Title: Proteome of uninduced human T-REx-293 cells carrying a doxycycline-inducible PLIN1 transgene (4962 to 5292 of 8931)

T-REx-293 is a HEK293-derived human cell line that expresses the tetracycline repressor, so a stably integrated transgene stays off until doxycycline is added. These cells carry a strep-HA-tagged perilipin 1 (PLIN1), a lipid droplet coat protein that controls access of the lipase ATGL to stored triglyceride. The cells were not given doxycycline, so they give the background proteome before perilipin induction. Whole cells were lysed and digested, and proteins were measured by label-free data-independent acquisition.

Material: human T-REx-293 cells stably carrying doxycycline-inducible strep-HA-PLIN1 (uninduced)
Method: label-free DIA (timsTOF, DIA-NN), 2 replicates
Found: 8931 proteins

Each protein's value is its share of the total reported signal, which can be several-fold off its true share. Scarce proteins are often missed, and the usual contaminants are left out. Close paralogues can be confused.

Sialin (SLC17A5) [Q9NRA2]: 26 ppm; SKA complex subunit 1 (SKA1) [Q96BD8]: 26 ppm; Protein EFR3 homolog B (EFR3B) [Q9Y2G0]: 25 ppm; Peptidyl-prolyl cis-trans isomerase FKBP9 (FKBP9) [O95302]: 25 ppm; ATP synthase peripheral stalk subunit F6, mitochondrial (ATP5PF) [P18859]: 25 ppm; Histone RNA hairpin-binding protein (SLBP) [Q14493]: 25 ppm; D-2-hydroxyglutarate dehydrogenase, mitochondrial (D2HGDH) [Q8N465]: 25 ppm; General transcription factor IIH subunit 4 (GTF2H4) [Q92759]: 25 ppm; Cell surface glycoprotein MUC18 (MCAM) [P43121]: 25 ppm.
E3 ubiquitin-protein ligase UBR1 (UBR1) [Q8IWV7]: 25 ppm; Phosphatidylinositol-3,5-bisphosphate 3-phosphatase MTMR14 (MTMR14) [Q8NCE2]: 25 ppm; Solute carrier family 12 member 9 (SLC12A9) [Q9BXP2]: 25 ppm; Integral membrane protein 2B (ITM2B) [Q9Y287]: 25 ppm; Lys-63-specific deubiquitinase BRCC36 (BRCC3) [P46736]: 25 ppm; Hydroxymethylglutaryl-CoA lyase, mitochondrial (HMGCL) [P35914]: 25 ppm; E3 ubiquitin-protein ligase NEDD4-like (NEDD4L) [Q96PU5]: 25 ppm; Tetratricopeptide repeat protein 38 (TTC38) [Q5R3I4]: 25 ppm; DNA topoisomerase 3-beta-1 (TOP3B) [O95985]: 25 ppm.
Tubulin beta-3 chain (TUBB3) [Q13509]: 25 ppm; Neuronal pentraxin-1 (NPTX1) [Q15818]: 25 ppm; Protein kish-A (TMEM167A) [Q8TBQ9]: 25 ppm; Protein YIPF2 (YIPF2) [Q9BWQ6]: 25 ppm; GH3 domain-containing protein (GHDC) [Q8N2G8]: 25 ppm; Cell division cycle-associated protein 2 (CDCA2) [Q69YH5]: 25 ppm; Small G protein signaling modulator 2 (SGSM2) [O43147]: 25 ppm, seen in 1 of 2; Acyl-CoA synthetase short-chain family member 3, mitochondrial (ACSS3) [Q9H6R3]: 25 ppm; F-box only protein 9 (FBXO9) [Q9UK97]: 25 ppm.
Phosphatidylserine synthase 2 (PTDSS2) [Q9BVG9]: 25 ppm; Refilin-B (RFLNB) [Q8N5W9]: 25 ppm; Coiled-coil domain-containing protein 138 (CCDC138) [Q96M89]: 25 ppm; Trafficking protein particle complex subunit 8 (TRAPPC8) [Q9Y2L5]: 25 ppm; LETM1 domain-containing protein 1 (LETMD1) [Q6P1Q0]: 25 ppm; Tapasin (TAPBP) [O15533]: 25 ppm; Adenylate cyclase type 3 (ADCY3) [O60266]: 25 ppm; Bis(monoacylglycero)phosphate synthase CLN5 (CLN5) [O75503]: 25 ppm; Kelch repeat and BTB domain-containing protein 6 (KBTBD6) [Q86V97]: 25 ppm.
Basal cell adhesion molecule (BCAM) [P50895]: 25 ppm; E3 ubiquitin-protein ligase MIB1 (MIB1) [Q86YT6]: 25 ppm; Lipoma-preferred partner (LPP) [Q93052]: 25 ppm; Methylenetetrahydrofolate reductase (NADPH) (MTHFR) [P42898]: 25 ppm; BTB/POZ domain-containing protein KCTD1 (KCTD1) [Q719H9]: 25 ppm; DNA replication ATP-dependent helicase/nuclease DNA2 (DNA2) [P51530]: 25 ppm; EGF domain-specific O-linked N-acetylglucosamine transferase (EOGT) [Q5NDL2]: 25 ppm; E3 ubiquitin-protein ligase RNF213 (RNF213) [Q63HN8]: 25 ppm; CDP-diacylglycerol--glycerol-3-phosphate 3-phosphatidyltransferase, mitochondrial (PGS1) [Q32NB8]: 25 ppm.
Nuclease EXOG, mitochondrial (EXOG) [Q9Y2C4]: 25 ppm; Importin-13 (IPO13) [O94829]: 25 ppm; Transmembrane protein 179B (TMEM179B) [Q7Z7N9]: 25 ppm; Nuclear receptor subfamily 2 group C member 1 (NR2C1) [P13056]: 25 ppm; Uridine-cytidine kinase-like 1 (UCKL1) [Q9NWZ5]: 25 ppm; Methionine-R-sulfoxide reductase B3 (MSRB3) [Q8IXL7]: 25 ppm; Cytohesin-3 (CYTH3/CYTH1) [O43739]: 25 ppm; rRNA methyltransferase 1, mitochondrial (MRM1) [Q6IN84]: 25 ppm; Aryl hydrocarbon receptor nuclear translocator (ARNT) [P27540]: 25 ppm.
Solute carrier family 35 member B1 (SLC35B1) [P78383]: 25 ppm; G patch domain-containing protein 11 (GPATCH11) [Q8N954]: 25 ppm; Merlin (NF2) [P35240]: 25 ppm; Pre-mRNA cleavage complex 2 protein Pcf11 (PCF11) [O94913]: 25 ppm; Phosphatidylinositol 4-kinase beta (PI4KB) [Q9UBF8]: 25 ppm; Protein FAM210A (FAM210A) [Q96ND0]: 25 ppm; Lysosomal cobalamin transport escort protein LMBD1 (LMBRD1) [Q9NUN5]: 25 ppm; Syntaxin-17 (STX17) [P56962]: 25 ppm; S1 RNA-binding domain-containing protein 1 (SRBD1) [Q8N5C6]: 25 ppm.
Transcriptional regulator Kaiso (ZBTB33) [Q86T24]: 25 ppm; Inositol 1,4,5-trisphosphate receptor-interacting protein (ITPRIP) [Q8IWB1]: 25 ppm; Sterile alpha motif domain-containing protein 1 (SAMD1) [Q6SPF0]: 25 ppm; Protein transport protein Sec24D (SEC24D) [O94855]: 25 ppm; Golgi phosphoprotein 3-like (GOLPH3L) [Q9H4A5]: 25 ppm; Catechol O-methyltransferase domain-containing protein 1 (COMTD1) [Q86VU5]: 25 ppm; Formin-binding protein 4 (FNBP4) [Q8N3X1]: 25 ppm; Homeobox protein Hox-D10 (HOXD10) [P28358]: 25 ppm; Sortilin-related receptor (SORL1) [Q92673]: 25 ppm.
NAD kinase (NADK) [O95544]: 25 ppm; Neogenin (NEO1) [Q92859]: 25 ppm; CD59 glycoprotein (CD59) [P13987]: 25 ppm; Surfeit locus protein 2 (SURF2) [Q15527]: 25 ppm; Trafficking protein particle complex subunit 13 (TRAPPC13) [A5PLN9]: 25 ppm; Apolipoprotein E (APOE) [P02649]: 25 ppm; Cyclin-L1 (CCNL1) [Q9UK58]: 25 ppm; Inactive ubiquitin thioesterase OTULINL (OTULINL) [Q9NUU6]: 25 ppm; PDZ domain-containing protein 8 (PDZD8) [Q8NEN9]: 25 ppm.
Retrotransposon Gag-like protein 8C (RTL8C) [A6ZKI3]: 25 ppm; Dystrophin (DMD) [P11532]: 25 ppm; Protein phosphatase 1 regulatory subunit 3D (PPP1R3D) [O95685]: 25 ppm; Inositol polyphosphate-5-phosphatase A (INPP5A) [Q14642]: 25 ppm; NOP protein chaperone 1 (NOPCHAP1) [Q8N5I9]: 25 ppm; Homeobox protein Nkx-2.4 (NKX2-4) [Q9H2Z4]: 25 ppm; Mitochondrial ribosome-associated GTPase 1 (MTG1) [Q9BT17]: 25 ppm; 7-methylguanosine phosphate-specific 5'-nucleotidase (NT5C3B) [Q969T7]: 25 ppm; Vesicle transport protein USE1 (USE1) [Q9NZ43]: 25 ppm.
Proton-coupled zinc antiporter SLC30A1 (SLC30A1) [Q9Y6M5]: 25 ppm; Large ribosomal subunit protein bL35m (MRPL35) [Q9NZE8]: 25 ppm; Coiled-coil domain-containing protein 117 (CCDC117) [Q8IWD4]: 25 ppm; Protein FAM3A (FAM3A) [P98173]: 25 ppm; Ligand-dependent nuclear receptor-interacting factor 1 (LRIF1) [Q5T3J3]: 25 ppm; E3 ubiquitin-protein ligase TRIM65 (TRIM65) [Q6PJ69]: 25 ppm; Mediator of RNA polymerase II transcription subunit 18 (MED18) [Q9BUE0]: 25 ppm; AN1-type zinc finger protein 6 (ZFAND6) [Q6FIF0]: 25 ppm; sn-1-specific diacylglycerol lipase ABHD11 (ABHD11) [Q8NFV4]: 25 ppm.
1,4-alpha-glucan-branching enzyme (GBE1) [Q04446]: 25 ppm; Nuclear factor 1 A-type (NFIA) [Q12857]: 25 ppm; CLK4-associating serine/arginine rich protein (CLASRP) [Q8N2M8]: 25 ppm; Protein TASOR 2 (TASOR2) [Q5VWN6]: 25 ppm; Nuclear receptor 2C2-associated protein (NR2C2AP) [Q86WQ0]: 24 ppm; Exostosin-like 2 (EXTL2) [Q9UBQ6]: 24 ppm; Putative heat shock protein HSP 90-alpha A4 (HSP90AA4P) [Q58FG1]: 24 ppm; FRAS1-related extracellular matrix protein 2 (FREM2) [Q5SZK8]: 24 ppm; Granule associated Rac and RHOG effector protein 1 (GARRE1) [O15063]: 24 ppm.
EKC/KEOPS complex subunit LAGE3 (LAGE3) [Q14657]: 24 ppm; Esterase OVCA2 (OVCA2) [Q8WZ82]: 24 ppm; CD99 antigen (CD99) [P14209]: 24 ppm; Neurogranin (NRGN) [Q92686]: 24 ppm; E3 ISG15--protein ligase HERC5 (HERC5) [Q9UII4]: 24 ppm; Zinc-regulated GTPase metalloprotein activator 1B (ZNG1B) [Q8IUF1]: 24 ppm; E3 SUMO-protein ligase PIAS2 (PIAS2) [O75928]: 24 ppm; Caspase activity and apoptosis inhibitor 1 (CAAP1) [Q9H8G2]: 24 ppm; Glycerol-3-phosphate acyltransferase 3 (GPAT3) [Q53EU6]: 24 ppm.
Vesicle-trafficking protein SEC22a (SEC22A) [Q96IW7]: 24 ppm; MAGUK p55 subfamily member 2 (MPP2) [Q14168]: 24 ppm; MFS-type transporter SLC18B1 (SLC18B1) [Q6NT16]: 24 ppm; Tectonin beta-propeller repeat-containing protein 1 (TECPR1) [Q7Z6L1]: 24 ppm; StAR-related lipid transfer protein 7, mitochondrial (STARD7) [Q9NQZ5]: 24 ppm; Cell surface hyaluronidase CEMIP2 (CEMIP2) [Q9UHN6]: 24 ppm; Ribosome quality control complex subunit TCF25 (TCF25) [Q9BQ70]: 24 ppm; Nuclear factor of activated T-cells 5 (NFAT5) [O94916]: 24 ppm; PALM2-AKAP2 fusion protein (PALM2AKAP2) [Q9Y2D5]: 24 ppm.
Zinc fingers and homeoboxes protein 2 (ZHX2) [Q9Y6X8]: 24 ppm; Rho-related GTP-binding protein RhoB (RHOB) [P62745]: 24 ppm; Histone-lysine N-methyltransferase 2D (KMT2D) [O14686]: 24 ppm; Transmembrane protein 14C (TMEM14C) [Q9P0S9]: 24 ppm; E3 ubiquitin-protein ligase UHRF2 (UHRF2) [Q96PU4]: 24 ppm; Trafficking protein particle complex subunit 2 (TRAPPC2/TRAPPC2B) [P0DI81]: 24 ppm; DDB1- and CUL4-associated factor 16 (DCAF16) [Q9NXF7]: 24 ppm; Tetratricopeptide repeat protein 5 (TTC5) [Q8N0Z6]: 24 ppm; DNA topoisomerase 3-alpha (TOP3A) [Q13472]: 24 ppm.
Tubulin epsilon and delta complex protein 1 (TEDC1) [Q86SX3]: 24 ppm; Transmembrane protein 222 (TMEM222) [Q9H0R3]: 24 ppm; Cytochrome c oxidase assembly factor 1 homolog (COA1) [Q9GZY4]: 24 ppm; Immunoglobulin superfamily member 8 (IGSF8) [Q969P0]: 24 ppm; Transcription initiation factor TFIID subunit 6 (TAF6) [P49848]: 24 ppm; Serine/threonine-protein kinase ULK3 (ULK3) [Q6PHR2]: 24 ppm; Tyrosine-protein kinase ABL2 (ABL2) [P42684]: 24 ppm; COMM domain-containing protein 7 (COMMD7) [Q86VX2]: 24 ppm; Proline/serine-rich coiled-coil protein 1 (PSRC1) [Q6PGN9]: 24 ppm.
Lysosomal dipeptide transporter MFSD1 (MFSD1) [Q9H3U5]: 24 ppm; SH3 and PX domain-containing protein 2A (SH3PXD2A) [Q5TCZ1]: 24 ppm; Cullin-7 (CUL7) [Q14999]: 24 ppm; Serine/threonine-protein kinase VRK2 (VRK2) [Q86Y07]: 24 ppm; Mitochondrial import inner membrane translocase subunit Tim8 B (TIMM8B) [Q9Y5J9]: 24 ppm; Ran-binding protein 6 (RANBP6) [O60518]: 24 ppm; GPI ethanolamine phosphate transferase 2, catalytic subunit (PIGG) [Q5H8A4]: 24 ppm; Probable E3 ubiquitin-protein ligase IRF2BPL (IRF2BPL) [Q9H1B7]: 24 ppm; Protein HIRA (HIRA) [P54198]: 24 ppm.
UL16-binding protein 3 (ULBP3) [Q9BZM4]: 24 ppm; Cleavage stimulation factor subunit 2 tau variant (CSTF2T) [Q9H0L4]: 24 ppm; Molybdopterin synthase catalytic subunit (MOCS2) [O96007]: 24 ppm; Chondroitin sulfate synthase 2 (CHPF) [Q8IZ52]: 24 ppm; Spindlin-2B (SPIN2B) [Q9BPZ2]: 24 ppm; NHL repeat-containing protein 3 (NHLRC3) [Q5JS37]: 24 ppm; Heme oxygenase 1 (HMOX1) [P09601]: 24 ppm; Sodium bicarbonate cotransporter 3 (SLC4A7) [Q9Y6M7]: 24 ppm; Centromere protein K (CENPK) [Q9BS16]: 24 ppm.
Secernin-3 (SCRN3) [Q0VDG4]: 24 ppm; cAMP-dependent protein kinase type I-beta regulatory subunit (PRKAR1B) [P31321]: 24 ppm; Tyrosine-protein phosphatase non-receptor type 14 (PTPN14) [Q15678]: 24 ppm; Cytoplasmic polyadenylation element-binding protein 1 (CPEB1) [Q9BZB8]: 24 ppm; Solute carrier organic anion transporter family member 4A1 (SLCO4A1) [Q96BD0]: 24 ppm; Receptor-type tyrosine-protein phosphatase U (PTPRU) [Q92729]: 24 ppm; Vacuolar ATPase assembly protein VMA22 (VMA22) [Q96NT0]: 24 ppm; Mothers against decapentaplegic homolog 9 (SMAD9/SMAD1/SMAD5) [O15198]: 24 ppm; Protein MIS12 homolog (MIS12) [Q9H081]: 24 ppm.
Prostaglandin reductase 2 (PTGR2) [Q8N8N7]: 24 ppm; Coiled-coil domain-containing protein 97 (CCDC97) [Q96F63]: 24 ppm; Haloacid dehalogenase-like hydrolase domain-containing protein 3 (HDHD3) [Q9BSH5]: 24 ppm; tRNA-dihydrouridine(16/17) synthase [NAD(P)(+)]-like (DUS1L) [Q6P1R4]: 24 ppm; FAD-dependent oxidoreductase domain-containing protein 2 (FOXRED2) [Q8IWF2]: 24 ppm; Signal-induced proliferation-associated 1-like protein 3 (SIPA1L3) [O60292]: 24 ppm; NAD-dependent protein deacetylase sirtuin-1 (SIRT1) [Q96EB6]: 24 ppm; WD repeat-containing protein 91 (WDR91) [A4D1P6]: 24 ppm; Mitogen-activated protein kinase kinase kinase 7 (MAP3K7) [O43318]: 24 ppm.
E3 ubiquitin-protein transferase RMND5A (RMND5A) [Q9H871]: 24 ppm; Ras GTPase-activating protein nGAP (RASAL2) [Q9UJF2]: 24 ppm; Nucleoside diphosphate kinase 6 (NME6) [O75414]: 24 ppm; ER degradation-enhancing alpha-mannosidase-like protein 3 (EDEM3) [Q9BZQ6]: 24 ppm; Protein phosphatase EYA3 (EYA3) [Q99504]: 24 ppm; Neurabin-1 (PPP1R9A) [Q9ULJ8]: 24 ppm; ORM1-like protein 1 (ORMDL1) [Q9P0S3]: 24 ppm, seen in 1 of 2; Nucleotide sugar transporter SLC35B4 (SLC35B4) [Q969S0]: 24 ppm; Solute carrier family 35 member F6 (SLC35F6) [Q8N357]: 24 ppm.
Dehydrogenase/reductase SDR family member 6 (BDH2) [Q9BUT1]: 24 ppm; Zinc finger protein AEBP2 (AEBP2) [Q6ZN18]: 24 ppm; Rho GTPase-activating protein 5 (ARHGAP5) [Q13017]: 24 ppm; Zinc finger protein 512B (ZNF512B) [Q96KM6]: 24 ppm; Biogenesis of lysosome-related organelles complex 1 subunit 5 (BLOC1S5) [Q8TDH9]: 24 ppm; Dehydrodolichyl diphosphate synthase complex subunit DHDDS (DHDDS) [Q86SQ9]: 24 ppm; Deoxyguanosine kinase, mitochondrial (DGUOK) [Q16854]: 24 ppm; Kelch-like protein 25 (KLHL25) [Q9H0H3]: 24 ppm; Telomerase Cajal body protein 1 (WRAP53) [Q9BUR4]: 24 ppm.
UBX domain-containing protein 8 (UBXN8) [O00124]: 24 ppm; Interferon regulatory factor 3 (IRF3) [Q14653]: 24 ppm; Bcl-2 homologous antagonist/killer (BAK1) [Q16611]: 24 ppm; NF-kappa-B-activating protein (NKAP) [Q8N5F7]: 24 ppm; Cilia- and flagella-associated protein 36 (CFAP36) [Q96G28]: 24 ppm; Insulin receptor (INSR) [P06213]: 24 ppm; Protein MEMO1 (MEMO1) [Q9Y316]: 24 ppm; Magnesium transporter MRS2 homolog, mitochondrial (MRS2) [Q9HD23]: 24 ppm; Cyclin-C (CCNC) [P24863]: 24 ppm.
Protein ARK2N (ARK2N) [Q96B23]: 24 ppm; Uncharacterized protein C15orf61 (C15orf61) [A6NNL5]: 24 ppm; Sodium-dependent phosphate transporter 2 (SLC20A2) [Q08357]: 24 ppm; Sentrin-specific protease 1 (SENP1) [Q9P0U3]: 24 ppm; Magnesium-dependent phosphatase 1 (MDP1) [Q86V88]: 24 ppm; Carbonyl reductase [NADPH] 3 (CBR3) [O75828]: 24 ppm; Peroxisomal biogenesis factor 19 (PEX19) [P40855]: 24 ppm; Oxysterol-binding protein-related protein 6 (OSBPL6) [Q9BZF3]: 24 ppm; Cationic amino acid transporter 2 (SLC7A2) [P52569]: 24 ppm.
1-phosphatidylinositol 4,5-bisphosphate phosphodiesterase beta-1 (PLCB1) [Q9NQ66]: 24 ppm; TAF5-like RNA polymerase II p300/CBP-associated factor-associated factor 65 kDa subunit 5L (TAF5L) [O75529]: 24 ppm; Transcription initiation factor TFIID subunit 2 (TAF2) [Q6P1X5]: 24 ppm; Pleckstrin homology domain-containing family F member 2 (PLEKHF2) [Q9H8W4]: 24 ppm; Integrin alpha-4 (ITGA4) [P13612]: 24 ppm; Nuclear factor 1 B-type (NFIB) [O00712]: 24 ppm; Mediator of RNA polymerase II transcription subunit 22 (MED22) [Q15528]: 24 ppm; Queuosine 5'-phosphate N-glycosylase/hydrolase (QNG1) [Q5T6V5]: 23 ppm; Inositol hexakisphosphate and diphosphoinositol-pentakisphosphate kinase 2 (PPIP5K2) [O43314]: 23 ppm.
Anoctamin-10 (ANO10) [Q9NW15]: 23 ppm; Tonsoku-like protein (TONSL) [Q96HA7]: 23 ppm; Zinc finger CCCH domain-containing protein 8 (ZC3H8) [Q8N5P1]: 23 ppm; GPN-loop GTPase 3 (GPN3) [Q9UHW5]: 23 ppm; Pleckstrin homology domain-containing family A member 7 (PLEKHA7) [Q6IQ23]: 23 ppm; Transcription initiation factor IIE subunit beta (GTF2E2) [P29084]: 23 ppm; Serine/arginine-rich splicing factor 12 (SRSF12) [Q8WXF0]: 23 ppm; Growth factor receptor-bound protein 7 (GRB7) [Q14451]: 23 ppm; Serine/threonine-protein phosphatase 2B catalytic subunit beta isoform (PPP3CB) [P16298]: 23 ppm.
Glucocorticoid receptor (NR3C1) [P04150]: 23 ppm; Gelsolin (GSN) [P06396]: 23 ppm; Alpha-1,3-mannosyl-glycoprotein 2-beta-N-acetylglucosaminyltransferase (MGAT1) [P26572]: 23 ppm; E3 ubiquitin-protein ligase TRIM11 (TRIM11) [Q96F44]: 23 ppm; 3-oxoacyl-[acyl-carrier-protein] synthase, mitochondrial (OXSM) [Q9NWU1]: 23 ppm; Divergent protein kinase domain 2A (DIPK2A) [Q8NDZ4]: 23 ppm; Complex I assembly factor TMEM126B, mitochondrial (TMEM126B) [Q8IUX1]: 23 ppm; EARP and GARP complex-interacting protein 1 (EIPR1) [Q53HC9]: 23 ppm; RNA polymerase II subunit A C-terminal domain phosphatase (CTDP1) [Q9Y5B0]: 23 ppm.
Integrator complex subunit 12 (INTS12) [Q96CB8]: 23 ppm; HMG box transcription factor BBX (BBX) [Q8WY36]: 23 ppm; BEN domain-containing protein 3 (BEND3) [Q5T5X7]: 23 ppm; Triacylglycerol hydrolase DDHD2 (DDHD2) [O94830]: 23 ppm; Reticulon-1 (RTN1) [Q16799]: 23 ppm; Integrator complex subunit 15 (INTS15) [Q96N11]: 23 ppm; Cyclin-Y-like protein 1 (CCNYL1) [Q8N7R7]: 23 ppm; N-acetyltaurine hydrolase (PTER) [Q96BW5]: 23 ppm; Inositol-trisphosphate 3-kinase C (ITPKC) [Q96DU7]: 23 ppm.
Leucine-rich repeat and calponin homology domain-containing protein 1 (LRCH1) [Q9Y2L9]: 23 ppm; Cytochrome c oxidase assembly protein COX20, mitochondrial (COX20) [Q5RI15]: 23 ppm; Tetratricopeptide repeat protein 28 (TTC28) [Q96AY4]: 23 ppm; Patatin-like phospholipase domain-containing protein 6 (PNPLA6) [Q8IY17]: 23 ppm; Centriolar coiled-coil protein of 110 kDa (CCP110) [O43303]: 23 ppm; Cytospin-A (SPECC1L) [Q69YQ0]: 23 ppm; MTOR-associated protein MEAK7 (MEAK7) [Q6P9B6]: 23 ppm; Polycomb group RING finger protein 6 (PCGF6) [Q9BYE7]: 23 ppm; Nucleolus and neural progenitor protein (NEPRO) [Q6NW34]: 23 ppm.
Attractin (ATRN) [O75882]: 23 ppm; PTB domain-containing engulfment adapter protein 1 (GULP1) [Q9UBP9]: 23 ppm; Phosphatidylserine decarboxylase proenzyme, mitochondrial (PISD) [Q9UG56]: 23 ppm; Protein Mis18-alpha (MIS18A) [Q9NYP9]: 23 ppm; Tetraspanin-7 (TSPAN7) [P41732]: 23 ppm; Mismatch repair endonuclease PMS2 (PMS2) [P54278]: 23 ppm; Retroelement silencing factor 1 (RESF1) [Q9HCM1]: 23 ppm; Protein MCM10 homolog (MCM10) [Q7L590]: 23 ppm; Y+L amino acid transporter 2 (SLC7A6) [Q92536]: 23 ppm.
Dynein axonemal assembly factor 10 (DNAAF10) [Q96MX6]: 23 ppm; BTB/POZ domain-containing protein KCTD3 (KCTD3) [Q9Y597]: 23 ppm; Serine/threonine-protein kinase 3 (STK3) [Q13188]: 23 ppm; Ephrin-A5 (EFNA5) [P52803]: 23 ppm; Neuronal calcium sensor 1 (NCS1) [P62166]: 23 ppm; Calcium/calmodulin-dependent protein kinase type II subunit gamma (CAMK2G) [Q13555]: 23 ppm; Paladin (PALD1) [Q9ULE6]: 23 ppm; Leucine-rich repeat flightless-interacting protein 2 (LRRFIP2) [Q9Y608]: 23 ppm; Conserved oligomeric Golgi complex subunit 2 (COG2) [Q14746]: 23 ppm.
mRNA-decapping enzyme 1B (DCP1B) [Q8IZD4]: 23 ppm; L-fucose kinase (FCSK) [Q8N0W3]: 23 ppm; RAC-gamma serine/threonine-protein kinase (AKT3) [Q9Y243]: 23 ppm; UV radiation resistance-associated gene protein (UVRAG) [Q9P2Y5]: 23 ppm; HCLS1-binding protein 3 (HS1BP3) [Q53T59]: 23 ppm; ATP-dependent DNA helicase DDX11 (DDX11) [Q96FC9]: 23 ppm; Protein FAM133B (FAM133B) [Q5BKY9]: 23 ppm; DmX-like protein 2 (DMXL2) [Q8TDJ6]: 23 ppm; Ribosomal protein S6 kinase beta-2 (RPS6KB2) [Q9UBS0]: 23 ppm.
Nocturnin (NOCT) [Q9UK39]: 23 ppm; Ubiquitin carboxyl-terminal hydrolase 1 (USP1) [O94782]: 23 ppm; Zinc finger CCHC domain-containing protein 10 (ZCCHC10) [Q8TBK6]: 23 ppm; RecQ-mediated genome instability protein 2 (RMI2) [Q96E14]: 23 ppm; Mannosyl-oligosaccharide 1,2-alpha-mannosidase IA (MAN1A1) [P33908]: 23 ppm; BLOC-2 complex member HPS6 (HPS6) [Q86YV9]: 23 ppm; Eukaryotic translation initiation factor 4E transporter (EIF4ENIF1) [Q9NRA8]: 23 ppm; Endoplasmic reticulum lectin 1 (ERLEC1) [Q96DZ1]: 23 ppm; Receptor expression-enhancing protein 1 (REEP1) [Q9H902]: 23 ppm.
Glutamine-dependent NAD(+) synthetase (NADSYN1) [Q6IA69]: 23 ppm; Lipase maturation factor 2 (LMF2) [Q9BU23]: 23 ppm; Pyridine nucleotide-disulfide oxidoreductase domain-containing protein 1 (PYROXD1) [Q8WU10]: 23 ppm; Melanoma-associated antigen F1 (MAGEF1) [Q9HAY2]: 23 ppm; Intraflagellar transport protein 56 (IFT56) [A0AVF1]: 23 ppm; GPI ethanolamine phosphate transferase 3, catalytic subunit (PIGO) [Q8TEQ8]: 23 ppm; BCL2/adenovirus E1B 19 kDa protein-interacting protein 2 (BNIP2) [Q12982]: 23 ppm; Filamin-A-interacting protein 1 (FILIP1) [Q7Z7B0]: 23 ppm; PRKR-interacting protein 1 (PRKRIP1) [Q9H875]: 23 ppm.
Focadhesin (FOCAD) [Q5VW36]: 23 ppm; Homeobox protein DLX-5 (DLX5) [P56178]: 23 ppm; Protein argonaute-1 (AGO1) [Q9UL18]: 23 ppm; Zinc transporter ZIP10 (SLC39A10) [Q9ULF5]: 23 ppm; Chondroitin sulfate synthase 1 (CHSY1) [Q86X52]: 23 ppm; Ribosomal protein eL42-like (RPL36AL) [Q969Q0]: 23 ppm; Peroxisomal membrane protein PEX16 (PEX16) [Q9Y5Y5]: 23 ppm; Telomerase-binding protein EST1A (SMG6) [Q86US8]: 23 ppm; Terminal uridylyltransferase 7 (TUT7) [Q5VYS8]: 23 ppm.
Protein phosphatase inhibitor 2 (PPP1R2) [P41236]: 23 ppm; G patch domain-containing protein 8 (GPATCH8) [Q9UKJ3]: 23 ppm; E3 ubiquitin-protein ligase KCMF1 (KCMF1) [Q9P0J7]: 23 ppm; Short-chain specific acyl-CoA dehydrogenase, mitochondrial (ACADS) [P16219]: 23 ppm; Serine/arginine-rich splicing factor 8 (SRSF8) [Q9BRL6]: 23 ppm; Transcriptional adapter 1 (TADA1) [Q96BN2]: 23 ppm; N-acylneuraminate-9-phosphatase (NANP) [Q8TBE9]: 23 ppm; Annexin A3 (ANXA3) [P12429]: 23 ppm; Bifunctional 3'-5' exonuclease/ATP-dependent helicase WRN (WRN) [Q14191]: 23 ppm.
Sulfite oxidase, mitochondrial (SUOX) [P51687]: 23 ppm; Polypeptide N-acetylgalactosaminyltransferase 1 (GALNT1) [Q10472]: 23 ppm; Mitochondrial adenyl nucleotide antiporter SLC25A25 (SLC25A25) [Q6KCM7]: 23 ppm; Chromobox protein homolog 6 (CBX6) [O95503]: 23 ppm; Xylosyl- and glucuronyltransferase LARGE1 (LARGE1) [O95461]: 22 ppm; Dehydrogenase/reductase SDR family member 1 (DHRS1) [Q96LJ7]: 22 ppm; Zinc finger protein 579 (ZNF579) [Q8NAF0]: 22 ppm.